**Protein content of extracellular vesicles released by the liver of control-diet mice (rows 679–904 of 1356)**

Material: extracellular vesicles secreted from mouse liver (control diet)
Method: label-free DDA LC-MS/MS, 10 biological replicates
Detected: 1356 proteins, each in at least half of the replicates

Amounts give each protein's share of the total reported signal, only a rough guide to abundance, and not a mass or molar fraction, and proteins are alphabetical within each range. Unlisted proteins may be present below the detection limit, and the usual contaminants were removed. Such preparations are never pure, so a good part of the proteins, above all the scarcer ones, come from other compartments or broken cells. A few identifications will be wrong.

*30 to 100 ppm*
Abcb11 (Bile salt export pump) [Q9QY30]: annotated in: apical cell membrane and recycling endosome membrane
Acaa1a (3-ketoacyl-CoA thiolase A, peroxisomal) [Q921H8]: annotated in: peroxisome
Acox2 (Peroxisomal acyl-coenzyme A oxidase 2) [Q9QXD1]: annotated in: peroxisome
Acsm5 (Acyl-coenzyme A synthetase ACSM5, mitochondrial) [Q8BGA8]: annotated in: mitochondrion
Acss2 (Acetyl-coenzyme A synthetase, cytoplasmic) [Q9QXG4]: annotated in: cytoplasm and cytosol
Actl6a (Actin-like protein 6A) [Q9Z2N8]: annotated in: nucleus
Ago2 (Protein argonaute-2) [Q8CJG0]: annotated in: cytoplasm and p-body
Akr1b1 (Aldo-keto reductase family 1 member B1) [P45376]: annotated in: cytoplasm
Akr1b8/Akr1b7 (Aldose reductase-related protein 2) [P45377]: annotated in: cytoplasm
Akr1c12 (Aldo-keto reductase a) [Q9JLI0]
Anp32a/Anp32c (Acidic leucine-rich nuclear phosphoprotein 32 family member A) [O35381]: annotated in: nucleus and cytoplasm
Anxa11 (Annexin A11) [P97384]: annotated in: cytoplasm and melanosome
Anxa2 (Annexin A2) [P07356]: annotated in: secreted and extracellular space
Ap2s1 (AP-2 complex subunit sigma) [P62743]: annotated in: cell membrane and membrane
Api5 (Apoptosis inhibitor 5) [O35841]: annotated in: nucleus and cytoplasm
Apoe (Apolipoprotein E) [P08226]: annotated in: secreted and extracellular space
Arpc5 (Actin-related protein 2/3 complex subunit 5) [Q9CPW4]: annotated in: cytoplasm and cytoskeleton
Aspdh (Aspartate dehydrogenase domain-containing protein) [Q9DCQ2]
Atp1a1 (Sodium/potassium-transporting ATPase subunit alpha-1) [Q8VDN2]: annotated in: cell membrane and basolateral cell membrane
Atp5f1c (ATP synthase F(1) complex subunit gamma, mitochondrial) [Q91VR2]: annotated in: mitochondrion
Auh (Methylglutaconyl-CoA hydratase, mitochondrial) [Q9JLZ3]: annotated in: mitochondrion
Babam2 (BRISC and BRCA1-A complex member 2) [Q8K3W0]: annotated in: cytoplasm and nucleus
Bcap31 (B-cell receptor-associated protein 31) [Q61335]: annotated in: endoplasmic reticulum
Bckdha (2-oxoisovalerate dehydrogenase subunit alpha, mitochondrial) [P50136]: annotated in: mitochondrion
Bpgm (Bisphosphoglycerate mutase) [P15327]
Cacybp (Calcyclin-binding protein) [Q9CXW3]: annotated in: nucleus and cytoplasm
Calr (Calreticulin) [P14211]: annotated in: endoplasmic reticulum and cytoplasm
Capn2 (Calpain-2 catalytic subunit) [O08529]: annotated in: cytoplasm and cell membrane
Capza1 (F-actin-capping protein subunit alpha-1) [P47753]: annotated in: cytoplasm and cytoskeleton
Ccar2 (Cell cycle and apoptosis regulator protein 2) [Q8VDP4]: annotated in: nucleus and cytoplasm
Cdc42 (Cell division control protein 42 homolog) [P60766]: annotated in: cell membrane and midbody
Ces1 (Liver carboxylesterase 1) [Q8VCC2]: annotated in: endoplasmic reticulum and cytoplasm
Ces3a (Carboxylesterase 3A) [Q63880]: annotated in: endoplasmic reticulum
Clic4 (Chloride intracellular channel protein 4) [Q9QYB1]: annotated in: cytoplasm and cytoskeleton
Cmas (N-acylneuraminate cytidylyltransferase) [Q99KK2]: annotated in: nucleus
Cmbl (Carboxymethylenebutenolidase homolog) [Q8R1G2]: annotated in: cytoplasm and cytosol
Cops7a (COP9 signalosome complex subunit 7a) [Q9CZ04]: annotated in: cytoplasm and nucleus
Coro1b (Coronin-1B) [Q9WUM3]: annotated in: cytoplasm and cytoskeleton
Cotl1 (Coactosin-like protein) [Q9CQI6]: annotated in: cytoplasm and cytoskeleton
Cox6b1 (Cytochrome c oxidase subunit 6B1) [P56391]: annotated in: mitochondrion
Ctsb (Cathepsin B) [P10605]: annotated in: lysosome and melanosome
Cul1 (Cullin-1) [Q9WTX6]
Cul3 (Cullin-3) [Q9JLV5]: annotated in: nucleus and Golgi
Cul4a (Cullin-4A) [Q3TCH7]
Cutc (Copper homeostasis protein cutC homolog) [Q9D8X1]: annotated in: cytoplasm and nucleus
Cyb5b (Cytochrome b5 type B) [Q9CQX2]: annotated in: mitochondrion
Cyp1a2 (Cytochrome P450 1A2) [P00186]: annotated in: endoplasmic reticulum and microsome membrane
D1Pas1/Ddx3x/Ddx3y (Putative ATP-dependent RNA helicase Pl10) [P16381]
Dbt (Lipoamide acyltransferase component of branched-chain alpha-keto acid dehydrogenase complex, mitochondrial) [P53395]: annotated in: mitochondrion
Dcaf8 (DDB1- and CUL4-associated factor 8) [Q8N7N5]: annotated in: nucleus and cytoplasm
Ddx6 (Probable ATP-dependent RNA helicase DDX6) [P54823]: annotated in: cytoplasm and p-body
Dglucy (D-glutamate cyclase, mitochondrial) [Q8BH86]: annotated in: mitochondrion
Dld (Dihydrolipoyl dehydrogenase, mitochondrial) [O08749]: annotated in: mitochondrion and nucleus
Dmgdh (Dimethylglycine dehydrogenase, mitochondrial) [Q9DBT9]: annotated in: mitochondrion
Dnaja1 (DnaJ homolog subfamily A member 1) [P63037]: annotated in: membrane and cytoplasm
Dpp4 (Dipeptidyl peptidase 4) [P28843]: annotated in: secreted and cell membrane
Drg1 (Developmentally-regulated GTP-binding protein 1) [P32233]: annotated in: nucleus and cytoplasm
Dync1i2 (Cytoplasmic dynein 1 intermediate chain 2) [O88487]: annotated in: cytoplasm and cytoskeleton
Dynll2 (Dynein light chain 2, cytoplasmic) [Q9D0M5]: annotated in: cytoplasm and cytoskeleton
Eif1ax/Eif1a (Eukaryotic translation initiation factor 1A, X-chromosomal) [Q8BMJ3]: annotated in: cytoplasm
Eif2b3 (Translation initiation factor eIF2B subunit gamma) [B1AUN3]
Eif2b4 (Translation initiation factor eIF2B subunit delta) [Q61749]: annotated in: cytoplasm and cytosol
Eif5 (Eukaryotic translation initiation factor 5) [P59325]: annotated in: cytoplasm
Eif5b (Eukaryotic translation initiation factor 5B) [Q05D44]: annotated in: cytoplasm
Eif6 (Eukaryotic translation initiation factor 6) [O55135]: annotated in: cytoplasm and nucleus
Eml2 (Echinoderm microtubule-associated protein-like 2) [Q7TNG5]: annotated in: cytoplasm and cytoskeleton
Entpd5 (Ectonucleoside triphosphate diphosphohydrolase 5) [Q9WUZ9]: annotated in: endoplasmic reticulum and secreted
Eppk1 (Epiplakin) [Q8R0W0]: annotated in: cytoplasm and cytoskeleton
Erh (Enhancer of rudimentary homolog) [P84089]: annotated in: nucleus
Etfdh (Electron transfer flavoprotein-ubiquinone oxidoreductase, mitochondrial) [Q921G7]: annotated in: mitochondrion
Fabp5 (Fatty acid-binding protein 5) [Q05816]: annotated in: cytoplasm and nucleus
Fkbp3 (Peptidyl-prolyl cis-trans isomerase FKBP3) [Q62446]: annotated in: nucleus
Flna (Filamin-A) [Q8BTM8]: annotated in: cytoplasm and cell cortex
Fmo1 (Flavin-containing monooxygenase 1) [P50285]: annotated in: endoplasmic reticulum
Gars1 (Glycine--tRNA ligase) [Q9CZD3]: annotated in: cytoplasm and mitochondrion
Gatd3 (Glutamine amidotransferase-like class 1 domain-containing protein 3, mitochondrial) [Q9D172]: annotated in: mitochondrion
Gckr (Glucokinase regulatory protein) [Q91X44]: annotated in: cytoplasm and nucleus
Gimap4 (GTPase IMAP family member 4) [Q99JY3]: annotated in: cytoplasm and cytosol
Glod4 (Glyoxalase domain-containing protein 4) [Q9CPV4]: annotated in: mitochondrion
Gls2 (Glutaminase liver isoform, mitochondrial) [Q571F8]: annotated in: mitochondrion
Gmppa (Mannose-1-phosphate guanylyltransferase regulatory subunit alpha) [Q922H4]: annotated in: cytoplasm
Gmppb (Mannose-1-phosphate guanylyltransferase catalytic subunit beta) [Q8BTZ7]: annotated in: cytoplasm
Gnb2 (Guanine nucleotide-binding protein G(I)/G(S)/G(T) subunit beta-2) [P62880]: annotated in: cytoplasm and perinuclear region
Gpt2 (Alanine aminotransferase 2) [Q8BGT5]
Gspt1/Gspt2 (Eukaryotic peptide chain release factor GTP-binding subunit ERF3A) [Q8R050]
H1-0 (Histone H1.0) [P10922]: annotated in: nucleus and chromosome
H1-2 (Histone H1.2) [P15864]: annotated in: nucleus and chromosome
H2-K1 (H-2 class I histocompatibility antigen, K-B alpha chain) [P01901]: annotated in: membrane
H2-Q4 (H-2 class I histocompatibility antigen, D-B alpha chain) [Q95H92]
Hadhb (Trifunctional enzyme subunit beta, mitochondrial) [Q99JY0]: annotated in: mitochondrion and endoplasmic reticulum
Hao1 (2-Hydroxyacid oxidase 1) [Q9WU19]: annotated in: peroxisome
Hars1 (Histidine--tRNA ligase, cytoplasmic) [Q61035]: annotated in: cytoplasm
Hdac1/Hdac2 (Histone deacetylase 1) [O09106]: annotated in: nucleus
Hdgf (Hepatoma-derived growth factor) [P51859]: annotated in: nucleus and cytoplasm
Hdhd5 (Haloacid dehalogenase-like hydrolase domain-containing 5) [Q91WM2]
Hmgb1 (High mobility group protein B1) [P63158]: annotated in: nucleus and cytoplasm
Hnmt (Histamine N-methyltransferase) [Q91VF2]: annotated in: cytoplasm
Hnrnpa1 (Heterogeneous nuclear ribonucleoprotein A1) [P49312]: annotated in: nucleus and cytoplasm
Hnrnpab (Heterogeneous nuclear ribonucleoprotein A/B) [Q99020]: annotated in: nucleus and cytoplasm
Hnrnpf (Heterogeneous nuclear ribonucleoprotein F) [Q9Z2X1]: annotated in: nucleus and nucleoplasm
Hnrnpu (Heterogeneous nuclear ribonucleoprotein U) [Q8VEK3]: annotated in: nucleus and chromosome
Hoga1 (4-hydroxy-2-oxoglutarate aldolase, mitochondrial) [Q9DCU9]: annotated in: mitochondrion
Hsd17b11 (Estradiol 17-beta-dehydrogenase 11) [Q9EQ06]: annotated in: endoplasmic reticulum and lipid droplet
Ifi35 (Interferon-induced 35 kDa protein homolog) [Q9D8C4]: annotated in: cytoplasm and nucleus
Igha (Ig alpha chain C region) [Q58E61]
Iigp1 (Interferon-inducible GTPase 1) [Q9QZ85]: annotated in: cytoplasm and nucleus
Isoc2a (Isochorismatase domain-containing protein 2A) [P85094]: annotated in: cytoplasm and nucleus
Lactb (Serine beta-lactamase-like protein LACTB, mitochondrial) [Q9EP89]: annotated in: mitochondrion
Lcp1 (Plastin-2) [Q61233]: annotated in: cytoplasm and cytoskeleton
Lrba (Lipopolysaccharide-responsive and beige-like anchor protein) [Q9ESE1]: annotated in: cell membrane and endoplasmic reticulum
Lrp1 (Prolow-density lipoprotein receptor-related protein 1) [Q91ZX7]: annotated in: cell membrane and membrane
Lsm4 (U6 snRNA-associated Sm-like protein LSm4) [Q9QXA5]: annotated in: nucleus
Macroh2a2 (Core histone macro-H2A.2) [Q8CCK0]: annotated in: nucleus and chromosome
Man2b1 (Lysosomal alpha-mannosidase) [O09159]: annotated in: lysosome
Man2c1 (Alpha-mannosidase 2C1) [Q91W89]: annotated in: cytoplasm
Mapk1 (Mitogen-activated protein kinase 1) [P63085]: annotated in: cytoplasm and cytoskeleton
Mccc1 (Methylcrotonoyl-CoA carboxylase subunit alpha, mitochondrial) [Q99MR8]: annotated in: mitochondrion
Mecr (Enoyl-[acyl-carrier-protein] reductase, mitochondrial) [Q9DCS3]: annotated in: mitochondrion
Msra (Mitochondrial peptide methionine sulfoxide reductase) [Q9D6Y7]: annotated in: mitochondrion and cytoplasm
Mtpn (Myotrophin) [P62774]: annotated in: cytoplasm and nucleus
Myh9 (Myosin-9) [Q8VDD5]: annotated in: cytoplasm and cytoskeleton
Myl6 (Myosin light polypeptide 6) [Q60605]
Naa15 (N-alpha-acetyltransferase 15, NatA auxiliary subunit) [Q80UM3]: annotated in: cytoplasm and nucleus
Nap1l4 (Nucleosome assembly protein 1-like 4) [Q78ZA7]: annotated in: nucleus and cytoplasm
Nherf1 (Na(+)/H(+) exchange regulatory cofactor NHE-RF1) [P70441]: annotated in: cytoplasm and apical cell membrane
Nme3 (Nucleoside diphosphate kinase 3) [Q9WV85]: annotated in: mitochondrion and cytoplasm
Nmt1 (Glycylpeptide N-tetradecanoyltransferase 1) [O70310]: annotated in: cytoplasm and cytosol
Npm1 (Nucleophosmin) [Q61937]: annotated in: nucleus and nucleolus
Nsfl1c (NSFL1 cofactor p47) [Q9CZ44]: annotated in: nucleus and Golgi
Otub1 (Ubiquitin thioesterase OTUB1) [Q7TQI3]: annotated in: cytoplasm
Oxsm (3-oxoacyl-[acyl-carrier-protein] synthase, mitochondrial) [Q9D404]: annotated in: mitochondrion
Pacsin2 (Protein kinase C and casein kinase substrate in neurons protein 2) [Q9WVE8]: annotated in: cytoplasm and cytoskeleton
Paics (Bifunctional phosphoribosylaminoimidazole carboxylase/phosphoribosylaminoimidazole succinocarboxamide synthetase) [Q9DCL9]
Park7 (Parkinson disease protein 7 homolog) [Q99LX0]: annotated in: cell membrane and cytoplasm
Pcbp1 (Poly(rC)-binding protein 1) [P60335]: annotated in: nucleus and cytoplasm
Pdcd6 (Programmed cell death protein 6) [P12815]: annotated in: endoplasmic reticulum and cytoplasmic vesicle
Pde6b/Pde6a (Rod cGMP-specific 3',5'-cyclic phosphodiesterase subunit beta) [P23440]: annotated in: membrane and cell projection
Pebp1 (Phosphatidylethanolamine-binding protein 1) [P70296]: annotated in: cytoplasm
Pgls (6-phosphogluconolactonase) [Q9CQ60]: annotated in: cytoplasm
Pgm2 (Phosphopentomutase) [Q7TSV4]: annotated in: cytoplasm and cytosol
Pgrmc1 (Membrane-associated progesterone receptor component 1) [O55022]: annotated in: microsome membrane and endoplasmic reticulum
Picalm (Phosphatidylinositol-binding clathrin assembly protein) [Q7M6Y3]: annotated in: cell membrane and membrane
Plec (Plectin) [Q9QXS1]: annotated in: cytoplasm and cytoskeleton
Pmm2 (Phosphomannomutase 2) [Q9Z2M7]: annotated in: cytoplasm
Pmpca (Mitochondrial-processing peptidase subunit alpha) [Q9DC61]: annotated in: mitochondrion
Pmpcb (Mitochondrial-processing peptidase subunit beta) [Q9CXT8]: annotated in: mitochondrion
Ppid (Peptidyl-prolyl cis-trans isomerase D) [Q9CR16]: annotated in: cytoplasm and nucleus
Ppm1b (Protein phosphatase 1B) [P36993]: annotated in: cytoplasm and cytosol
Prdx2 (Peroxiredoxin-2) [Q61171]: annotated in: cytoplasm
Prkaca (cAMP-dependent protein kinase catalytic subunit alpha) [P05132]: annotated in: cytoplasm and cell membrane
Prpf19 (Pre-mRNA-processing factor 19) [Q99KP6]: annotated in: nucleus and nucleoplasm
Psmd8 (26S proteasome non-ATPase regulatory subunit 8) [Q9CX56]
Psme4 (Proteasome activator complex subunit 4) [Q5SSW2]: annotated in: cytoplasm and cytosol
Q5EBG8 (Uncharacterized protein C1orf50 homolog)
Qars1 (Glutamine--tRNA ligase) [Q8BML9]: annotated in: cytoplasm and cytosol
Rab11a/Rab11b (Ras-related protein Rab-11A) [P62492]: annotated in: cell membrane and endosome membrane
Rab14 (Ras-related protein Rab-14) [Q91V41]: annotated in: recycling endosome and early endosome membrane
Rab1a (Ras-related protein Rab-1A) [P62821]: annotated in: Golgi and endoplasmic reticulum
Rab1b (Ras-related protein Rab-1B) [Q9D1G1]: annotated in: cytoplasm and membrane
Rdh16f2 (cDNA sequence BC089597) [Q8VCY3]
Rdh9 (Cis-retinol/androgen dehydrogenase type 3) [Q8K5C8]
Rnh1 (Ribonuclease inhibitor) [Q91VI7]: annotated in: cytoplasm and nucleus
Rnpep (Aminopeptidase B) [Q8VCT3]: annotated in: secreted
Rpl10/Rpl10l (Large ribosomal subunit protein uL16) [Q6ZWV3]: annotated in: cytoplasm
Rpl18a (Large ribosomal subunit protein eL20) [P62717]: annotated in: cytoplasm
Rpl24 (Large ribosomal subunit protein eL24) [Q8BP67]: annotated in: cytoplasm
Rpl28 (Large ribosomal subunit protein eL28) [P41105]: annotated in: cytoplasm
Rpl31 (Large ribosomal subunit protein eL31) [P62900]: annotated in: cytoplasm
Rpl35 (Large ribosomal subunit protein uL29) [Q6ZWV7]: annotated in: cytoplasm
Rpl35a (Large ribosomal subunit protein eL33) [O55142]: annotated in: cytoplasm
Rpl36 (Large ribosomal subunit protein eL36) [P47964]: annotated in: cytoplasm and cytosol
Rpl8 (Large ribosomal subunit protein uL2) [P62918]: annotated in: cytoplasm
Rpl9 (Large ribosomal subunit protein uL6) [P51410]: annotated in: cytoplasm
Rps17 (Small ribosomal subunit protein eS17) [P63276]: annotated in: cytoplasm and nucleus
Rps23 (Small ribosomal subunit protein uS12) [P62267]: annotated in: cytoplasm and cytosol
Rps24 (Small ribosomal subunit protein eS24) [P62849]: annotated in: cytoplasm and nucleus
Rps26 (Small ribosomal subunit protein eS26) [P62855]: annotated in: cytoplasm and cytosol
Rps27 (Small ribosomal subunit protein eS27) [Q6ZWU9]: annotated in: cytoplasm and nucleus
Rtn3 (Reticulon-3) [Q9ES97]: annotated in: endoplasmic reticulum and Golgi
Ruvbl1 (RuvB-like 1) [P60122]: annotated in: nucleus and nucleoplasm
Ruvbl2 (RuvB-like 2) [Q9WTM5]: annotated in: nucleus and nucleoplasm
Sart3 (Spliceosome associated factor 3, U4/U6 recycling protein) [Q9JLI8]: annotated in: nucleus and nucleoplasm
Scfd1 (Sec1 family domain-containing protein 1) [Q8BRF7]: annotated in: cytoplasm and endoplasmic reticulum
Sdc4 (Syndecan-4) [O35988]: annotated in: membrane and secreted
Sec22b (Vesicle-trafficking protein SEC22b) [O08547]: annotated in: endoplasmic reticulum and Golgi
Sec23b (Protein transport protein Sec23B) [Q9D662]: annotated in: cytoplasmic vesicle and copii-coated vesicle membrane
Septin11 (Septin-11) [Q8C1B7]: annotated in: cytoplasm and cytoskeleton
Septin9 (Septin-9) [Q80UG5]: annotated in: cytoplasm and cytoskeleton
Serbp1 (SERPINE1 mRNA-binding protein 1) [Q9CY58]: annotated in: cytoplasm and nucleus
Set (Protein SET) [Q9EQU5]: annotated in: cytoplasm and cytosol
Sirt5 (NAD-dependent protein deacylase sirtuin-5, mitochondrial) [Q8K2C6]: annotated in: mitochondrion and cytoplasm
Snrpd1 (Small nuclear ribonucleoprotein Sm D1) [P62315]: annotated in: cytoplasm and cytosol
Snrpd2 (Small nuclear ribonucleoprotein Sm D2) [P62317]: annotated in: cytoplasm and cytosol
Sptbn1 (Spectrin beta chain, non-erythrocytic 1) [Q62261]: annotated in: cytoplasm and cytoskeleton
Srsf1 (Serine/arginine-rich splicing factor 1) [Q6PDM2]: annotated in: cytoplasm and nucleus
Sult1a1 (Sulfotransferase 1A1) [P52840]: annotated in: cytoplasm
Thrsp (Thyroid hormone-inducible hepatic protein) [Q62264]: annotated in: nucleus and cytoplasm
Trim28 (Transcription intermediary factor 1-beta) [Q62318]: annotated in: nucleus
Ttpa (Alpha-tocopherol transfer protein) [Q8BWP5]: annotated in: cytoplasm
Tubb5 (Tubulin beta-5 chain) [P99024]: annotated in: cytoplasm and cytoskeleton
Uchl5 (Ubiquitin carboxyl-terminal hydrolase isozyme L5) [Q9WUP7]: annotated in: cytoplasm and nucleus
Ugt2b34 (UDP-glucuronosyltransferase) [Q8K154]
Ugt2b36 (UDP-glucuronosyltransferase) [Q3UEP4]
Uox (Uricase) [P25688]: annotated in: peroxisome and mitochondrion
Upf1 (Regulator of nonsense transcripts 1) [Q9EPU0]: annotated in: cytoplasm and p-body
Usp14 (Ubiquitin carboxyl-terminal hydrolase 14) [Q9JMA1]: annotated in: cytoplasm and cell membrane
Vwa5a (von Willebrand factor A domain-containing protein 5A) [Q99KC8]
Wars1 (Tryptophan--tRNA ligase, cytoplasmic) [P32921]: annotated in: cytoplasm
Xpnpep1 (Xaa-Pro aminopeptidase 1) [Q6P1B1]: annotated in: cytoplasm and cytosol
Xpo1 (Exportin-1) [Q6P5F9]: annotated in: cytoplasm and nucleus
Yars1 (Tyrosine--tRNA ligase, cytoplasmic) [Q91WQ3]: annotated in: cytoplasm and nucleus

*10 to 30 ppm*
Acp1 (Low molecular weight phosphotyrosine protein phosphatase) [Q9D358]: annotated in: cytoplasm
Bzw1 (eIF5-mimic protein 2) [Q9CQC6]
Cmah (Cytidine monophosphate-N-acetylneuraminic acid hydroxylase) [Q61419]: annotated in: cytoplasm and endoplasmic reticulum
Copg2 (Coatomer subunit gamma-2) [Q9QXK3]: annotated in: cytoplasm and cytosol
Diaph1 (Protein diaphanous homolog 1) [O08808]: annotated in: cell membrane and cell projection
Eps15 (Epidermal growth factor receptor substrate 15) [P42567]: annotated in: cytoplasm and cell membrane
Erp44 (Endoplasmic reticulum resident protein 44) [Q9D1Q6]: annotated in: endoplasmic reticulum
Ilf3 (Interleukin enhancer-binding factor 3) [Q9Z1X4]: annotated in: nucleus and nucleolus
L3hypdh (Trans-L-3-hydroxyproline dehydratase) [Q9CXA2]
Pter (N-acetyltaurine hydrolase) [Q60866]: annotated in: cytoplasm and cytosol
Ranbp1 (Ran-specific GTPase-activating protein) [P34022]
Skic8 (Superkiller complex protein 8) [Q9ERF3]: annotated in: nucleus and cytoplasm
Smc3 (Structural maintenance of chromosomes protein 3) [Q9CW03]: annotated in: nucleus and chromosome
Tagln2 (Transgelin-2) [Q9WVA4]
Tmt1a (AAM-B protein) [Q5K4Q9]